## Daphnia magna Serine/threonine-protein phosphatase 2A 65 kDa regulatory subunit A alpha (APZ42_030042)

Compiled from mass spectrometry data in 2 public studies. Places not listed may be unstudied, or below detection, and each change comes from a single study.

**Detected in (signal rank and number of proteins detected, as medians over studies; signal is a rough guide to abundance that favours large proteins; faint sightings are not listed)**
- whole organism [rank 360 of 2300 (1 study)]
- whole body [rank 670 of 4400 (1 study)]
- gut [rank 720 of 5000 (1 study)]